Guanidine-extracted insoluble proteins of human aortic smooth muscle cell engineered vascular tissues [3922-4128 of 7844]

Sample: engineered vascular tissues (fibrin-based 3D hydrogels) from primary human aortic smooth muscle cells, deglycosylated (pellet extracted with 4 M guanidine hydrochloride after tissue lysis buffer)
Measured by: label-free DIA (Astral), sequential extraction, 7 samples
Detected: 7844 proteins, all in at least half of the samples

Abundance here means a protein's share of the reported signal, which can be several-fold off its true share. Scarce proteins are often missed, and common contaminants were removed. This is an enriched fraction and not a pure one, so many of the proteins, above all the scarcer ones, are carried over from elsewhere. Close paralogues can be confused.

| gene | name | share (ppm) | seen in | usual location |
| --- | --- | --- | --- | --- |
| PSEN2 | Presenilin-2 | 10 | 6/7 | endoplasmic reticulum and Golgi |
| ATG3 | Ubiquitin-like-conjugating enzyme ATG3 | 10 | 7/7 | cytoplasm |
| DHTKD1 | 2-oxoadipate dehydrogenase complex component E1 | 10 | 7/7 | mitochondrion |
| OPLAH | 5-oxoprolinase | 10 | 7/7 | cytoplasm and cytosol |
| FCSK | L-fucose kinase | 10 | 7/7 |  |
| CLK3 | Dual specificity protein kinase CLK3 | 10 | 7/7 | nucleus and cytoplasm |
| ADAMTS2 | A disintegrin and metalloproteinase with thrombospondin motifs 2 | 10 | 7/7 | secreted and extracellular space |
| MED12 | Mediator of RNA polymerase II transcription subunit 12 | 10 | 7/7 | nucleus |
| STAG2 | Cohesin subunit SA-2 | 10 | 7/7 | nucleus and chromosome |
| GTF2B | Transcription initiation factor IIB | 10 | 7/7 | nucleus and chromosome |
| TMEM209 | Transmembrane protein 209 | 10 | 7/7 | membrane and nucleus |
| HIRA | Protein HIRA | 10 | 7/7 | nucleus and pml body |
| DVL3 | Segment polarity protein dishevelled homolog DVL-3 | 10 | 7/7 | cytoplasm |
| KCTD21 | BTB/POZ domain-containing protein KCTD21 | 10 | 7/7 |  |
| AKAP11 | A-kinase anchor protein 11 | 10 | 7/7 | cytoplasm and cytoskeleton |
| CCDC124 | Coiled-coil domain-containing protein 124 | 10 | 7/7 | cytoplasm and cytoskeleton |
| YAP1 | Transcriptional coactivator YAP1 | 10 | 7/7 | cytoplasm and nucleus |
| EP400 | E1A-binding protein p400 | 10 | 7/7 | nucleus |
| DHRSX | Polyprenol dehydrogenase | 10 | 7/7 | lipid droplet and secreted |
| TOP3B | DNA topoisomerase 3-beta-1 | 10 | 7/7 |  |
| PHLDA3 | Pleckstrin homology-like domain family A member 3 | 10 | 7/7 | cytoplasm and membrane |
| KIF3A | Kinesin-like protein KIF3A | 10 | 7/7 | cytoplasm and cytoskeleton |
| PPP1R21 | Protein phosphatase 1 regulatory subunit 21 | 10 | 7/7 | early endosome |
| BNIP2 | BCL2/adenovirus E1B 19 kDa protein-interacting protein 2 | 10 | 7/7 | cytoplasm and perinuclear region |
| SESTD1 | SEC14 domain and spectrin repeat-containing protein 1 | 10 | 7/7 |  |
| COMMD6 | COMM domain-containing protein 6 | 10 | 7/7 | nucleus and cytoplasm |
| MED1 | Mediator of RNA polymerase II transcription subunit 1 | 10 | 7/7 | nucleus |
| NCOA7 | Nuclear receptor coactivator 7 | 10 | 7/7 | nucleus |
| EFR3A | Protein EFR3 homolog A | 10 | 7/7 | cell membrane and cytoplasm |
| CYRIB | CYFIP-related Rac1 interactor B | 10 | 7/7 | membrane and mitochondrion |
| LAMA3 | Laminin subunit alpha-3 | 10 | 7/7 | secreted and extracellular space |
| PIP4K2B | Phosphatidylinositol 5-phosphate 4-kinase type-2 beta | 10 | 7/7 | endoplasmic reticulum and cell membrane |
| FAM210A | Protein FAM210A | 10 | 7/7 | membrane and mitochondrion |
| PACSIN2 | Protein kinase C and casein kinase substrate in neurons protein 2 | 10 | 7/7 | cytoplasm and cytoskeleton |
| DNMT1 | DNA (cytosine-5)-methyltransferase 1 | 10 | 7/7 | nucleus |
| GEMIN5 | Gem-associated protein 5 | 10 | 7/7 | nucleus and nucleoplasm |
| SUPT20H | Transcription factor SPT20 homolog | 10 | 7/7 | nucleus |
| TSPYL1 | Testis-specific Y-encoded-like protein 1 | 10 | 7/7 | nucleus and nucleolus |
| ANKRD13A | Ankyrin repeat domain-containing protein 13A | 10 | 7/7 | cell membrane and late endosome |
| PPP1R14B | Protein phosphatase 1 regulatory subunit 14B | 10 | 6/7 | cytoplasm |
| IRF2BP2 | Interferon regulatory factor 2-binding protein 2 | 10 | 7/7 | cytoplasm and nucleus |
| CSGALNACT2 | Chondroitin sulfate N-acetylgalactosaminyltransferase 2 | 10 | 7/7 | Golgi |
| ELAC2 | Zinc phosphodiesterase ELAC protein 2 | 9.9 | 7/7 | mitochondrion and nucleus |
| BECN1 | Beclin-1 | 9.9 | 7/7 | cytoplasm and Golgi |
| PIGR | Polymeric immunoglobulin receptor | 9.9 | 7/7 | cell membrane and secreted |
| GGCT | Gamma-glutamylcyclotransferase | 9.9 | 7/7 |  |
| SYT11 | Synaptotagmin-11 | 9.9 | 7/7 | cytoplasmic vesicle membrane and perikaryon |
| NUP35 | Nucleoporin NUP35 | 9.9 | 7/7 | nucleus and nuclear pore complex |
| RAB24 | Ras-related protein Rab-24 | 9.9 | 7/7 | cytoplasm and cytosol |
| RDH10 | Retinol dehydrogenase 10 | 9.9 | 7/7 | microsome membrane and endoplasmic reticulum |
| PSMD9 | 26S proteasome non-ATPase regulatory subunit 9 | 9.9 | 7/7 |  |
| WASH3P/WASH2P | Putative WAS protein family homolog 3 | 9.9 | 7/7 | early endosome and early endosome membrane |
| MINPP1 | Multiple inositol polyphosphate phosphatase 1 | 9.9 | 7/7 | endoplasmic reticulum and secreted |
| MATN2 | Matrilin-2 | 9.9 | 7/7 | secreted |
| TECPR1 | Tectonin beta-propeller repeat-containing protein 1 | 9.9 | 7/7 | cytoplasmic vesicle and autophagosome membrane |
| ABT1 | Activator of basal transcription 1 | 9.9 | 7/7 | nucleus and nucleolus |
| ZKSCAN1 | Zinc finger protein with KRAB and SCAN domains 1 | 9.9 | 7/7 | nucleus |
| PHRF1 | PHD and RING finger domain-containing protein 1 | 9.9 | 7/7 |  |
| PSPH | Phosphoserine phosphatase | 9.8 | 6/7 | cytoplasm and cytosol |
| PAF1 | RNA polymerase II-associated factor 1 homolog | 9.8 | 7/7 | nucleus |
| SOAT1 | Sterol O-acyltransferase 1 | 9.8 | 7/7 | endoplasmic reticulum |
| SENP1 | Sentrin-specific protease 1 | 9.8 | 7/7 | nucleus and cytoplasm |
| MRPS31 | Small ribosomal subunit protein mS31 | 9.8 | 7/7 | mitochondrion |
| SMC2 | Structural maintenance of chromosomes protein 2 | 9.8 | 7/7 | nucleus and cytoplasm |
| IFT52 | Intraflagellar transport protein 52 homolog | 9.8 | 6/7 | cell projection and cilium |
| BYSL | Bystin | 9.8 | 7/7 | cytoplasm and nucleus |
| MVK | Mevalonate kinase | 9.8 | 7/7 | cytoplasm and peroxisome |
| OSBPL2 | Oxysterol-binding protein-related protein 2 | 9.8 | 7/7 | cytoplasm and cytosol |
| DDX49 | Probable ATP-dependent RNA helicase DDX49 | 9.8 | 7/7 | nucleus and nucleolus |
| ZNF446 | Zinc finger protein 446 | 9.8 | 7/7 | nucleus |
| PPP4R1 | Serine/threonine-protein phosphatase 4 regulatory subunit 1 | 9.8 | 7/7 |  |
| PNPLA8 | Calcium-independent phospholipase A2-gamma | 9.8 | 7/7 | endoplasmic reticulum and mitochondrion |
| PRTFDC1 | Phosphoribosyltransferase domain-containing protein 1 | 9.8 | 7/7 |  |
| PHLDA2 | Pleckstrin homology-like domain family A member 2 | 9.8 | 7/7 | cytoplasm and membrane |
| RIF1 | Telomere-associated protein RIF1 | 9.8 | 7/7 | nucleus and chromosome |
| SIGMAR1 | Sigma non-opioid intracellular receptor 1 | 9.8 | 7/7 | nucleus and cytoplasmic vesicle |
| RBM33 | RNA-binding protein 33 | 9.8 | 7/7 | nucleus and cytoplasm |
| RPAP3 | RNA polymerase II-associated protein 3 | 9.8 | 7/7 |  |
| NKAP | NF-kappa-B-activating protein | 9.8 | 7/7 | nucleus |
| CNN1 | Calponin-1 | 9.7 | 4/7 |  |
| PDE5A | cGMP-specific 3',5'-cyclic phosphodiesterase | 9.7 | 7/7 |  |
| UXS1 | UDP-glucuronic acid decarboxylase 1 | 9.7 | 7/7 | Golgi |
| QRSL1 | Glutamyl-tRNA(Gln) amidotransferase subunit A, mitochondrial | 9.7 | 7/7 | mitochondrion |
| CRIP1 | Cysteine-rich protein 1 | 9.7 | 7/7 |  |
| WDR59 | GATOR2 complex protein WDR59 | 9.7 | 7/7 | lysosome |
| SSC5D | Soluble scavenger receptor cysteine-rich domain-containing protein SSC5D | 9.7 | 7/7 | secreted and cytoplasm |
| BIRC6 | Dual E2 ubiquitin-conjugating enzyme/E3 ubiquitin-protein ligase BIRC6 | 9.7 | 7/7 | Golgi and endosome |
| RAB33B | Ras-related protein Rab-33B | 9.7 | 7/7 | Golgi and preautophagosomal structure membrane |
| CLUH | Clustered mitochondria protein homolog | 9.7 | 7/7 | cytoplasm and cytoplasmic granule |
| TUBGCP3 | Gamma-tubulin complex component 3 | 9.7 | 7/7 | cytoplasm and cytoskeleton |
| ZFP91 | E3 ubiquitin-protein ligase ZFP91 | 9.7 | 7/7 | nucleus |
| ZHX3 | Zinc fingers and homeoboxes protein 3 | 9.7 | 7/7 | nucleus |
| TBC1D8 | TBC1 domain family member 8 | 9.7 | 6/7 |  |
| RMDN3 | Regulator of microtubule dynamics protein 3 | 9.7 | 7/7 | mitochondrion and cytoplasm |
| CXXC1 | CXXC-type zinc finger protein 1 | 9.7 | 7/7 | nucleus |
| CPT2 | Carnitine O-palmitoyltransferase 2, mitochondrial | 9.7 | 7/7 | mitochondrion |
| PDE4DIP | Myomegalin | 9.7 | 7/7 | Golgi and cytoplasm |
| IFT88 | Intraflagellar transport protein 88 homolog | 9.7 | 7/7 | cytoplasm and cytoskeleton |
| PSMB1 | Proteasome subunit beta type-1 | 9.7 | 7/7 | cytoplasm and nucleus |
| SLC7A5 | Large neutral amino acids transporter small subunit 1 | 9.6 | 7/7 | apical cell membrane and cell membrane |
| WDR6 | tRNA (34-2'-O)-methyltransferase regulator WDR6 | 9.6 | 7/7 | cytoplasm |
| SAP30BP | SAP30-binding protein | 9.6 | 7/7 | nucleus |
| SMARCAL1 | SWI/SNF-related matrix-associated actin-dependent regulator of chromatin subfamily A-like protein 1 | 9.6 | 7/7 | nucleus |
| CD248 | Endosialin | 9.6 | 7/7 | membrane |
| MCM5 | DNA replication licensing factor MCM5 | 9.6 | 7/7 | nucleus and chromosome |
| PPT2 | Lysosomal thioesterase PPT2 | 9.6 | 7/7 | lysosome |
| CTSF | Cathepsin F | 9.6 | 7/7 | lysosome |
| CD2AP | CD2-associated protein | 9.6 | 7/7 | cytoplasm and cytoskeleton |
| ACADS | Short-chain specific acyl-CoA dehydrogenase, mitochondrial | 9.6 | 7/7 | mitochondrion |
| VPS8 | Vacuolar protein sorting-associated protein 8 homolog | 9.6 | 7/7 | early endosome |
| LANCL2 | LanC-like protein 2 | 9.6 | 7/7 | nucleus and cytoplasm |
| MPHOSPH6 | M-phase phosphoprotein 6 | 9.6 | 7/7 | nucleus and nucleolus |
| CTR9 | RNA polymerase-associated protein CTR9 homolog | 9.6 | 7/7 | nucleus |
| CCDC12 | Coiled-coil domain-containing protein 12 | 9.6 | 5/7 |  |
| ARHGAP12 | Rho GTPase-activating protein 12 | 9.6 | 7/7 |  |
| USE1 | Vesicle transport protein USE1 | 9.6 | 7/7 | endoplasmic reticulum |
| PRKACB | cAMP-dependent protein kinase catalytic subunit beta | 9.6 | 7/7 | cytoplasm and cell membrane |
| RNF13 | E3 ubiquitin-protein ligase RNF13 | 9.6 | 7/7 | endoplasmic reticulum and late endosome membrane |
| INTS7 | Integrator complex subunit 7 | 9.6 | 7/7 | nucleus and chromosome |
| BRAP | BRCA1-associated protein | 9.6 | 7/7 | cytoplasm |
| RB1 | Retinoblastoma-associated protein | 9.6 | 7/7 | nucleus and cytoplasm |
| PHYKPL | 5-phosphohydroxy-L-lysine phospho-lyase | 9.6 | 6/7 | mitochondrion |
| FAM20A | Pseudokinase FAM20A | 9.5 | 7/7 | secreted and Golgi |
| HAX1 | HCLS1-associated protein X-1 | 9.5 | 7/7 | mitochondrion and endoplasmic reticulum |
| AXL | Tyrosine-protein kinase receptor UFO | 9.5 | 7/7 | cell membrane |
| ZFYVE16 | Zinc finger FYVE domain-containing protein 16 | 9.5 | 7/7 | cytoplasm and early endosome membrane |
| APLP2 | Amyloid beta precursor like protein 2 | 9.5 | 7/7 | cell membrane and nucleus |
| CDC16 | Cell division cycle protein 16 homolog | 9.5 | 7/7 | cytoplasm and cytoskeleton |
| RAB29 | Ras-related protein Rab-7L1 | 9.5 | 7/7 | cell membrane and cytoplasm |
| RUFY3 | Protein RUFY3 | 9.5 | 7/7 | cytoplasm and endomembrane system |
| PON3 | Serum paraoxonase/lactonase 3 | 9.5 | 7/7 | secreted and extracellular space |
| GRK2 | Beta-adrenergic receptor kinase 1 | 9.5 | 7/7 | cytoplasm and cell membrane |
| PLEKHA3 | Pleckstrin homology domain-containing family A member 3 | 9.5 | 7/7 | Golgi |
| CLN3 | Battenin | 9.5 | 7/7 | lysosome and late endosome |
| ZBTB4 | Zinc finger and BTB domain-containing protein 4 | 9.5 | 7/7 | nucleus and chromosome |
| NHSL3 | NHS-like protein 3 | 9.5 | 7/7 |  |
| SHB | SH2 domain-containing adapter protein B | 9.5 | 7/7 | cytoplasm and cell membrane |
| KIDINS220 | Kinase D-interacting substrate of 220 kDa | 9.5 | 7/7 | membrane and late endosome |
| NELFB | Negative elongation factor B | 9.5 | 7/7 | nucleus |
| FRMD5 | FERM domain-containing protein 5 | 9.5 | 7/7 | membrane and cell junction |
| YIPF3 | Protein YIPF3 | 9.5 | 7/7 | cell membrane and cytoplasm |
| NAT1 | Arylamine N-acetyltransferase 1 | 9.5 | 7/7 | cytoplasm |
| DDX20 | Probable ATP-dependent RNA helicase DDX20 | 9.5 | 7/7 | cytoplasm and nucleus |
| ARL6IP1 | ADP-ribosylation factor-like protein 6-interacting protein 1 | 9.4 | 7/7 | endomembrane system and endoplasmic reticulum |
| HMGN1 | Non-histone chromosomal protein HMG-14 | 9.4 | 7/7 | nucleus and cytoplasm |
| HDAC3 | Histone deacetylase 3 | 9.4 | 7/7 | nucleus and chromosome |
| IL1B | Interleukin-1 beta | 9.4 | 4/7 | cytoplasm and cytosol |
| BRD1 | Bromodomain-containing protein 1 | 9.4 | 7/7 | nucleus and chromosome |
| COX6B1 | Cytochrome c oxidase subunit 6B1 | 9.4 | 7/7 | mitochondrion |
| CDK9 | Cyclin-dependent kinase 9 | 9.4 | 7/7 | nucleus and cytoplasm |
| SPATS2 | Spermatogenesis-associated serine-rich protein 2 | 9.4 | 7/7 | cytoplasm |
| CD5L | CD5 antigen-like | 9.4 | 7/7 | secreted and cytoplasm |
| DDX51 | ATP-dependent RNA helicase DDX51 | 9.4 | 7/7 | nucleus and nucleolus |
| OGFOD3 | 2-oxoglutarate and iron-dependent oxygenase domain-containing protein 3 | 9.4 | 7/7 | membrane |
| EPHA5 | Ephrin type-A receptor 5 | 9.4 | 7/7 | cell membrane and cell projection |
| MTG1 | Mitochondrial ribosome-associated GTPase 1 | 9.4 | 7/7 | mitochondrion |
| CRBN | Protein cereblon | 9.4 | 7/7 | cytoplasm and nucleus |
| HSDL1 | Inactive hydroxysteroid dehydrogenase-like protein 1 | 9.4 | 7/7 | mitochondrion |
| NSUN4 | 5-cytosine rRNA methyltransferase NSUN4 | 9.4 | 7/7 | mitochondrion |
| REEP4 | Receptor expression-enhancing protein 4 | 9.4 | 7/7 | endoplasmic reticulum |
| EPM2AIP1 | EPM2A-interacting protein 1 | 9.4 | 7/7 | endoplasmic reticulum |
| PHYH | Phytanoyl-CoA dioxygenase, peroxisomal | 9.4 | 7/7 | peroxisome |
| ARHGEF18 | Rho guanine nucleotide exchange factor 18 | 9.4 | 7/7 | cytoplasm and cytoskeleton |
| SAMD1 | Sterile alpha motif domain-containing protein 1 | 9.3 | 7/7 | nucleus and chromosome |
| UTP6 | U3 small nucleolar RNA-associated protein 6 homolog | 9.3 | 7/7 | nucleus and nucleolus |
| RELN | Reelin | 9.3 | 7/7 | secreted and extracellular space |
| SNIP1 | Smad nuclear-interacting protein 1 | 9.3 | 7/7 | nucleus |
| AP4S1 | AP-4 complex subunit sigma-1 | 9.3 | 7/7 | Golgi |
| GNPDA1 | Glucosamine-6-phosphate deaminase 1 | 9.3 | 7/7 | cytoplasm |
| CPNE8 | Copine-8 | 9.3 | 7/7 |  |
| ATG9A | Autophagy-related protein 9A | 9.3 | 7/7 | preautophagosomal structure membrane and cytoplasmic vesicle |
| PTPRG | Receptor-type tyrosine-protein phosphatase gamma | 9.3 | 7/7 | membrane |
| KIFAP3 | Kinesin-associated protein 3 | 9.3 | 7/7 |  |
| PDK1 | [Pyruvate dehydrogenase (acetyl-transferring)] kinase isozyme 1, mitochondrial | 9.3 | 7/7 | mitochondrion |
| ZFAND1 | AN1-type zinc finger protein 1 | 9.3 | 7/7 | cytoplasm and stress granule |
| MSH3 | DNA mismatch repair protein Msh3 | 9.3 | 7/7 |  |
| OSMR | Oncostatin-M-specific receptor subunit beta | 9.3 | 7/7 | membrane |
| SPHK2 | Sphingosine kinase 2 | 9.3 | 7/7 | cytoplasm and nucleus |
| PBLD | Phenazine biosynthesis-like domain-containing protein | 9.3 | 7/7 |  |
| UQCR10 | Cytochrome b-c1 complex subunit 9 | 9.3 | 7/7 | mitochondrion |
| PIGO | GPI ethanolamine phosphate transferase 3, catalytic subunit | 9.3 | 7/7 | endoplasmic reticulum |
| C17orf75 | Protein Njmu-R1 | 9.3 | 7/7 | Golgi and cytoplasmic vesicle |
| ATG101 | Autophagy-related protein 101 | 9.3 | 7/7 | cytoplasm and preautophagosomal structure |
| DCTN2 | Dynactin subunit 2 | 9.3 | 7/7 | cytoplasm and cytoskeleton |
| TARBP2 | RISC-loading complex subunit TARBP2 | 9.3 | 7/7 | cytoplasm and perinuclear region |
| COMMD7 | COMM domain-containing protein 7 | 9.3 | 7/7 | cytoplasmic vesicle |
| THG1L | Probable tRNA(His) guanylyltransferase | 9.3 | 7/7 | cytoplasm and mitochondrion |
| WNT5B | Protein Wnt-5b | 9.2 | 7/7 | secreted and extracellular space |
| RAB30 | Ras-related protein Rab-30 | 9.2 | 7/7 | membrane and Golgi |
| KAT6B | Histone acetyltransferase KAT6B | 9.2 | 7/7 | nucleus |
| KTI12 | Protein KTI12 homolog | 9.2 | 7/7 |  |
| MCM7 | DNA replication licensing factor MCM7 | 9.2 | 7/7 | nucleus and chromosome |
| ATG12 | Ubiquitin-like protein ATG12 | 9.2 | 7/7 | cytoplasm and preautophagosomal structure membrane |
| IRAK4 | Interleukin-1 receptor-associated kinase 4 | 9.2 | 7/7 | cytoplasm |
| SNX24 | Sorting nexin-24 | 9.2 | 7/7 | cytoplasmic vesicle membrane |
| COG1 | Conserved oligomeric Golgi complex subunit 1 | 9.2 | 7/7 | Golgi |
| LIN7A | Protein lin-7 homolog A | 9.2 | 5/7 | cell membrane and basolateral cell membrane |
| SARDH | Sarcosine dehydrogenase, mitochondrial | 9.2 | 6/7 | mitochondrion |
| TRPM4 | Transient receptor potential cation channel subfamily M member 4 | 9.2 | 7/7 | cell membrane and endoplasmic reticulum |
| USP48 | Ubiquitin carboxyl-terminal hydrolase 48 | 9.2 | 7/7 | cytoplasm and nucleus |
| RANBP9 | Ran-binding protein 9 | 9.2 | 7/7 | cytoplasm and nucleus |
| METTL13 | eEF1A lysine and N-terminal methyltransferase | 9.2 | 7/7 | cytoplasm and nucleus |
| ABHD17B | Alpha/beta hydrolase domain-containing protein 17B | 9.2 | 7/7 | cell membrane and recycling endosome membrane |
| CHMP7 | Charged multivesicular body protein 7 | 9.2 | 7/7 | cytoplasm and nucleus |
| COIL | Coilin | 9.2 | 7/7 | nucleus and cajal body |
| RNASEH2C | Ribonuclease H2 subunit C | 9.2 | 7/7 | nucleus |
| DEGS1 | Sphingolipid delta(4)-desaturase DES1 | 9.1 | 7/7 | mitochondrion and endoplasmic reticulum |